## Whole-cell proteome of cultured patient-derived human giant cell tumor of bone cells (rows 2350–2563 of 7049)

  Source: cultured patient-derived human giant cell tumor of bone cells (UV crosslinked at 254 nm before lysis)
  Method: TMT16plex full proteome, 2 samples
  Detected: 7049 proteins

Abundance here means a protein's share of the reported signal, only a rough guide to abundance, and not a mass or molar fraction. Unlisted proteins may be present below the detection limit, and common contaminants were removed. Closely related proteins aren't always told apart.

{"gene name": "HTT", "protein id": "P42858", "amount (%)": 0.011}
{"gene name": "ALDH4A1", "protein id": "P30038", "amount (%)": 0.011}
{"gene name": "KMT2A", "protein id": "Q03164", "amount (%)": 0.011}
{"gene name": "BPNT1", "protein id": "O95861", "amount (%)": 0.011}
{"gene name": "NDUFA7", "protein id": "O95182", "amount (%)": 0.011}
{"gene name": "TSNAX", "protein id": "Q99598", "amount (%)": 0.011}
{"gene name": "PRDX4", "protein id": "Q13162", "amount (%)": 0.011}
{"gene name": "ANKRD50", "protein id": "Q9ULJ7", "amount (%)": 0.011}
{"gene name": "IKBKG", "protein id": "A0A087X1B1", "amount (%)": 0.011}
{"gene name": "GAR1", "protein id": "Q9NY12", "amount (%)": 0.011}
{"gene name": "RWDD1", "protein id": "Q9H446", "amount (%)": 0.011}
{"gene name": "RRM2B", "protein id": "A0A0C4DGZ6", "amount (%)": 0.011}
{"gene name": "CCDC9", "protein id": "Q9Y3X0", "amount (%)": 0.011}
{"gene name": "UBAP2", "protein id": "Q5T6F2", "amount (%)": 0.011}
{"gene name": "ILKAP", "protein id": "Q9H0C8", "amount (%)": 0.011}
{"gene name": "HACD3", "protein id": "H3BS72", "amount (%)": 0.011}
{"gene name": "VPS50", "protein id": "Q96JG6", "amount (%)": 0.011}
{"gene name": "ANKHD1", "protein id": "E9PDP5", "amount (%)": 0.011}
{"gene name": "ABHD12", "protein id": "Q8N2K0", "amount (%)": 0.011}
{"gene name": "ARMC8", "protein id": "B7Z637", "amount (%)": 0.011}
{"gene name": "PARG", "protein id": "Q86W56", "amount (%)": 0.011}
{"gene name": "PLPBP", "protein id": "O94903", "amount (%)": 0.011}
{"gene name": "HSD17B10", "protein id": "Q99714", "amount (%)": 0.011}
{"gene name": "MRPS9", "protein id": "P82933", "amount (%)": 0.011}
{"gene name": "CTH", "protein id": "P32929", "amount (%)": 0.011}
{"gene name": "ZWILCH", "protein id": "Q9H900", "amount (%)": 0.011}
{"gene name": "MBD2", "protein id": "Q9UBB5", "amount (%)": 0.011}
{"gene name": "INTS13", "protein id": "Q9NVM9", "amount (%)": 0.011}
{"gene name": "OGA", "protein id": "O60502", "amount (%)": 0.011}
{"gene name": "UBXN6", "protein id": "Q9BZV1", "amount (%)": 0.011}
{"gene name": "PPP1R8", "protein id": "Q12972", "amount (%)": 0.011}
{"gene name": "GLYR1", "protein id": "K7EMM8", "amount (%)": 0.011}
{"gene name": "SAP18", "protein id": "H7BZW6", "amount (%)": 0.011}
{"gene name": "UPF2", "protein id": "Q9HAU5", "amount (%)": 0.011}
{"gene name": "TMA16", "protein id": "H0Y9X1", "amount (%)": 0.011}
{"gene name": "PRC1", "protein id": "O43663", "amount (%)": 0.011}
{"gene name": "RDH11", "protein id": "Q8TC12", "amount (%)": 0.011}
{"gene name": "C9orf78", "protein id": "Q9NZ63", "amount (%)": 0.011}
{"gene name": "EIF2B4", "protein id": "E7ERK9", "amount (%)": 0.011}
{"gene name": "NSUN5", "protein id": "Q96P11", "amount (%)": 0.011}
{"gene name": "VPS53", "protein id": "Q5VIR6", "amount (%)": 0.011}
{"gene name": "SLIRP", "protein id": "Q9GZT3", "amount (%)": 0.011}
{"gene name": "SYNJ2", "protein id": "O15056", "amount (%)": 0.011}
{"gene name": "BCAS2", "protein id": "O75934", "amount (%)": 0.011}
{"gene name": "ME1", "protein id": "P48163", "amount (%)": 0.011}
{"gene name": "CMSS1", "protein id": "C9J384", "amount (%)": 0.011}
{"gene name": "ADPRS", "protein id": "Q9NX46", "amount (%)": 0.011}
{"gene name": "NCOA5", "protein id": "Q9HCD5", "amount (%)": 0.011}
{"gene name": "TRAF2", "protein id": "Q12933", "amount (%)": 0.011}
{"gene name": "RAPH1", "protein id": "Q70E73", "amount (%)": 0.011}
{"gene name": "MRPL21", "protein id": "Q7Z2W9", "amount (%)": 0.011}
{"gene name": "CLCC1", "protein id": "Q96S66", "amount (%)": 0.011}
{"gene name": "NDUFS6", "protein id": "O75380", "amount (%)": 0.011}
{"gene name": "ORC4", "protein id": "O43929", "amount (%)": 0.011}
{"gene name": "INTS6", "protein id": "Q9UL03", "amount (%)": 0.011}
{"gene name": "KIFBP", "protein id": "Q96EK5", "amount (%)": 0.011}
{"gene name": "FAM3C", "protein id": "Q92520", "amount (%)": 0.011}
{"gene name": "NPC2", "protein id": "E7EMS2", "amount (%)": 0.011}
{"gene name": "TTC9C", "protein id": "Q8N5M4", "amount (%)": 0.011}
{"gene name": "RB1CC1", "protein id": "Q8TDY2", "amount (%)": 0.011}
{"gene name": "ALDH3A2", "protein id": "P51648", "amount (%)": 0.011}
{"gene name": "ARHGEF10", "protein id": "O15013", "amount (%)": 0.011}
{"gene name": "UTP3", "protein id": "Q9NQZ2", "amount (%)": 0.011}
{"gene name": "NXN", "protein id": "Q6DKJ4", "amount (%)": 0.011}
{"gene name": "SNTB2", "protein id": "Q13425", "amount (%)": 0.011}
{"gene name": "CTSA", "protein id": "P10619", "amount (%)": 0.011}
{"gene name": "DHX16", "protein id": "O60231", "amount (%)": 0.011}
{"gene name": "GMPPB", "protein id": "Q9Y5P6", "amount (%)": 0.011}
{"gene name": "ATAD3A", "protein id": "Q9NVI7", "amount (%)": 0.011}
{"gene name": "SLU7", "protein id": "O95391", "amount (%)": 0.011}
{"gene name": "MBD3", "protein id": "O95983", "amount (%)": 0.011}
{"gene name": "PPM1A", "protein id": "P35813", "amount (%)": 0.011}
{"gene name": "GBP1", "protein id": "P32455", "amount (%)": 0.011}
{"gene name": "LRSAM1", "protein id": "Q6UWE0", "amount (%)": 0.011}
{"gene name": "SRSF2", "protein id": "J3KP15", "amount (%)": 0.011}
{"gene name": "MDC1", "protein id": "Q14676", "amount (%)": 0.011}
{"gene name": "ITGB5", "protein id": "P18084", "amount (%)": 0.011}
{"gene name": "QDPR", "protein id": "P09417", "amount (%)": 0.011}
{"gene name": "PPP1CB", "protein id": "P62140", "amount (%)": 0.011}
{"gene name": "CCDC22", "protein id": "O60826", "amount (%)": 0.011}
{"gene name": "PNPLA6", "protein id": "Q8IY17", "amount (%)": 0.011}
{"gene name": "AVL9", "protein id": "Q8NBF6", "amount (%)": 0.011}
{"gene name": "CYP51A1", "protein id": "Q16850", "amount (%)": 0.011}
{"gene name": "NSUN4", "protein id": "Q96CB9", "amount (%)": 0.011}
{"gene name": "FAM107B", "protein id": "C9J6N5", "amount (%)": 0.011}
{"gene name": "DDX58", "protein id": "A2A376", "amount (%)": 0.011}
{"gene name": "THUMPD3", "protein id": "Q9BV44", "amount (%)": 0.011}
{"gene name": "MRPL9", "protein id": "Q9BYD2", "amount (%)": 0.011}
{"gene name": "AK1", "protein id": "P00568", "amount (%)": 0.011}
{"gene name": "GTF2B", "protein id": "Q00403", "amount (%)": 0.011}
{"gene name": "ARID4B", "protein id": "Q4LE39", "amount (%)": 0.011}
{"gene name": "AP2A2", "protein id": "O94973", "amount (%)": 0.011}
{"gene name": "MAK16", "protein id": "Q9BXY0", "amount (%)": 0.01}
{"gene name": "PODXL", "protein id": "O00592", "amount (%)": 0.01}
{"gene name": "PPL", "protein id": "K7EKI8", "amount (%)": 0.01}
{"gene name": "CHD1L", "protein id": "Q86WJ1", "amount (%)": 0.01}
{"gene name": "LMF2", "protein id": "Q9BU23", "amount (%)": 0.01}
{"gene name": "NDUFC2", "protein id": "O95298", "amount (%)": 0.01}
{"gene name": "BLVRA", "protein id": "P53004", "amount (%)": 0.01}
{"gene name": "DIAPH2", "protein id": "A6NML8", "amount (%)": 0.01}
{"gene name": "RPUSD2", "protein id": "Q8IZ73", "amount (%)": 0.01}
{"gene name": "CETN2", "protein id": "P41208", "amount (%)": 0.01}
{"gene name": "AGFG1", "protein id": "P52594", "amount (%)": 0.01}
{"gene name": "WAC", "protein id": "Q9BTA9", "amount (%)": 0.01}
{"gene name": "CWC15", "protein id": "Q9P013", "amount (%)": 0.01}
{"gene name": "OXSR1", "protein id": "O95747", "amount (%)": 0.01}
{"gene name": "CHMP3", "protein id": "Q9Y3E7", "amount (%)": 0.01}
{"gene name": "APP", "protein id": "P05067", "amount (%)": 0.01}
{"gene name": "PPIE", "protein id": "Q9UNP9", "amount (%)": 0.01}
{"gene name": "MAP2K1", "protein id": "Q02750", "amount (%)": 0.01}
{"gene name": "PNKP", "protein id": "A0A0D9SFL2", "amount (%)": 0.01}
{"gene name": "PRTFDC1", "protein id": "Q9NRG1", "amount (%)": 0.01}
{"gene name": "PPP2R2A", "protein id": "P63151", "amount (%)": 0.01}
{"gene name": "ADD3", "protein id": "A0A087WX08", "amount (%)": 0.01}
{"gene name": "GALK2", "protein id": "B7ZAX5", "amount (%)": 0.01}
{"gene name": "SMNDC1", "protein id": "O75940", "amount (%)": 0.01}
{"gene name": "IKBKB", "protein id": "O14920", "amount (%)": 0.01}
{"gene name": "IVD", "protein id": "A0A0A0MT83", "amount (%)": 0.01}
{"gene name": "AKT1", "protein id": "P31749", "amount (%)": 0.01}
{"gene name": "CYB5R1", "protein id": "Q9UHQ9", "amount (%)": 0.01}
{"gene name": "ECHDC1", "protein id": "Q9NTX5", "amount (%)": 0.01}
{"gene name": "SURF6", "protein id": "O75683", "amount (%)": 0.01}
{"gene name": "NIPSNAP3A", "protein id": "Q9UFN0", "amount (%)": 0.01}
{"gene name": "PPP1CA", "protein id": "P62136", "amount (%)": 0.01}
{"gene name": "ISOC1", "protein id": "Q96CN7", "amount (%)": 0.01}
{"gene name": "PDCL3", "protein id": "Q9H2J4", "amount (%)": 0.01}
{"gene name": "PTPN2", "protein id": "P17706", "amount (%)": 0.01}
{"gene name": "RPL32", "protein id": "D3YTB1", "amount (%)": 0.01}
{"gene name": "PSMB9", "protein id": "A2ACR1", "amount (%)": 0.01}
{"gene name": "TCIRG1", "protein id": "Q13488", "amount (%)": 0.01}
{"gene name": "TOR1B", "protein id": "O14657", "amount (%)": 0.01}
{"gene name": "TUBB3", "protein id": "G3V542", "amount (%)": 0.01}
{"gene name": "FAF2", "protein id": "Q96CS3", "amount (%)": 0.01}
{"gene name": "VPS16", "protein id": "Q9H269", "amount (%)": 0.01}
{"gene name": "GTF3C6", "protein id": "Q969F1", "amount (%)": 0.01}
{"gene name": "COG7", "protein id": "P83436", "amount (%)": 0.01}
{"gene name": "RPS29", "protein id": "P62273", "amount (%)": 0.01}
{"gene name": "SNF8", "protein id": "Q96H20", "amount (%)": 0.01}
{"gene name": "UBFD1", "protein id": "H3BRL3", "amount (%)": 0.01}
{"gene name": "GLMN", "protein id": "Q92990", "amount (%)": 0.01}
{"gene name": "FOXK1", "protein id": "P85037", "amount (%)": 0.01}
{"gene name": "NVL", "protein id": "O15381", "amount (%)": 0.01}
{"gene name": "NSD2", "protein id": "O96028", "amount (%)": 0.01}
{"gene name": "CFDP1", "protein id": "Q9UEE9", "amount (%)": 0.01}
{"gene name": "MRPL20", "protein id": "Q9BYC9", "amount (%)": 0.01}
{"gene name": "RAB12", "protein id": "Q6IQ22", "amount (%)": 0.01}
{"gene name": "NIPSNAP1", "protein id": "Q9BPW8", "amount (%)": 0.01}
{"gene name": "ABCF3", "protein id": "Q9NUQ8", "amount (%)": 0.01}
{"gene name": "PHC2", "protein id": "A0A0A0MSI2", "amount (%)": 0.01}
{"gene name": "DLG1", "protein id": "A0A0C4DFT3", "amount (%)": 0.01}
{"gene name": "LRCH3", "protein id": "Q96II8", "amount (%)": 0.01}
{"gene name": "ZFP64", "protein id": "Q9NTW7", "amount (%)": 0.01}
{"gene name": "CCNT1", "protein id": "O60563", "amount (%)": 0.01}
{"gene name": "UHRF1", "protein id": "A0A087WTW0", "amount (%)": 0.01}
{"gene name": "TCAF1", "protein id": "Q9Y4C2", "amount (%)": 0.01}
{"gene name": "JAG1", "protein id": "P78504", "amount (%)": 0.01}
{"gene name": "CRYZL1", "protein id": "O95825", "amount (%)": 0.01}
{"gene name": "GGCT", "protein id": "O75223", "amount (%)": 0.01}
{"gene name": "SRBD1", "protein id": "Q8N5C6", "amount (%)": 0.01}
{"gene name": "DENND4C", "protein id": "Q5VZ89", "amount (%)": 0.01}
{"gene name": "MGME1", "protein id": "Q9BQP7", "amount (%)": 0.01}
{"gene name": "COL11A1", "protein id": "P12107", "amount (%)": 0.01}
{"gene name": "TMEM201", "protein id": "Q5SNT2", "amount (%)": 0.01}
{"gene name": "EMC3", "protein id": "Q9P0I2", "amount (%)": 0.01}
{"gene name": "FAM114A1", "protein id": "Q8IWE2", "amount (%)": 0.01}
{"gene name": "TOE1", "protein id": "Q96GM8", "amount (%)": 0.01}
{"gene name": "NADK2", "protein id": "Q4G0N4", "amount (%)": 0.01}
{"gene name": "ATP6V0D1", "protein id": "F5GYQ1", "amount (%)": 0.01}
{"gene name": "NFS1", "protein id": "Q9Y697", "amount (%)": 0.01}
{"gene name": "MRPL39", "protein id": "Q9NYK5", "amount (%)": 0.01}
{"gene name": "NACC1", "protein id": "Q96RE7", "amount (%)": 0.01}
{"gene name": "HERC1", "protein id": "Q15751", "amount (%)": 0.01}
{"gene name": "YEATS2", "protein id": "Q9ULM3", "amount (%)": 0.01}
{"gene name": "RAB5A", "protein id": "P20339", "amount (%)": 0.01}
{"gene name": "MAVS", "protein id": "Q7Z434", "amount (%)": 0.01}
{"gene name": "TBC1D9B", "protein id": "Q66K14", "amount (%)": 0.01}
{"gene name": "LCMT1", "protein id": "Q9UIC8", "amount (%)": 0.01}
{"gene name": "TMED4", "protein id": "Q7Z7H5", "amount (%)": 0.01}
{"gene name": "NDUFA6", "protein id": "A0A0C4DGS0", "amount (%)": 0.01}
{"gene name": "ENAH", "protein id": "A0A0U1RRM6", "amount (%)": 0.01}
{"gene name": "PLXND1", "protein id": "Q9Y4D7", "amount (%)": 0.01}
{"gene name": "FAR1", "protein id": "Q8WVX9", "amount (%)": 0.01}
{"gene name": "RPS19BP1", "protein id": "Q86WX3", "amount (%)": 0.01}
{"gene name": "PGM5", "protein id": "Q15124", "amount (%)": 0.01}
{"gene name": "TRMT1", "protein id": "Q9NXH9", "amount (%)": 0.01}
{"gene name": "IMP4", "protein id": "H0Y714", "amount (%)": 0.01}
{"gene name": "RBM15", "protein id": "A0A087WWP4", "amount (%)": 0.01}
{"gene name": "VAMP7", "protein id": "P51809", "amount (%)": 0.01}
{"gene name": "EED", "protein id": "O75530", "amount (%)": 0.01}
{"gene name": "GALK1", "protein id": "P51570", "amount (%)": 0.01}
{"gene name": "EMD", "protein id": "P50402", "amount (%)": 0.01}
{"gene name": "REXO2", "protein id": "F5GYG5", "amount (%)": 0.0099}
{"gene name": "ARHGAP4", "protein id": "E7EQN5", "amount (%)": 0.0099}
{"gene name": "CAPN7", "protein id": "Q9Y6W3", "amount (%)": 0.0099}
{"gene name": "BCL10", "protein id": "O95999", "amount (%)": 0.0099}
{"gene name": "NDC1", "protein id": "Q9BTX1", "amount (%)": 0.0099}
{"gene name": "SPG7", "protein id": "Q9UQ90", "amount (%)": 0.0099}
{"gene name": "MRPS7", "protein id": "J3QLS3", "amount (%)": 0.0099}
{"gene name": "AP2S1", "protein id": "M0QYZ2", "amount (%)": 0.0099}
{"gene name": "DTX3L", "protein id": "Q8TDB6", "amount (%)": 0.0099}
{"gene name": "ALCAM", "protein id": "Q13740", "amount (%)": 0.0099}
{"gene name": "PEX3", "protein id": "P56589", "amount (%)": 0.0099}
{"gene name": "CCDC134", "protein id": "Q9H6E4", "amount (%)": 0.0099}
{"gene name": "STAU2", "protein id": "Q9NUL3", "amount (%)": 0.0099}
{"gene name": "CTBP2", "protein id": "P56545", "amount (%)": 0.0099}
{"gene name": "CCDC51", "protein id": "Q96ER9", "amount (%)": 0.0099}
{"gene name": "HLA-B", "protein id": "P01889", "amount (%)": 0.0099}
{"gene name": "STK24", "protein id": "B4DR80", "amount (%)": 0.0099}
{"gene name": "GNA11", "protein id": "P29992", "amount (%)": 0.0099}
{"gene name": "ECI2", "protein id": "A0A0C4DGA2", "amount (%)": 0.0099}
{"gene name": "ZRANB2", "protein id": "A0A0C4DGV5", "amount (%)": 0.0099}
{"gene name": "SPECC1", "protein id": "Q5M775", "amount (%)": 0.0099}
{"gene name": "EXOSC7", "protein id": "Q15024", "amount (%)": 0.0098}
{"gene name": "EXOSC3", "protein id": "Q9NQT5", "amount (%)": 0.0098}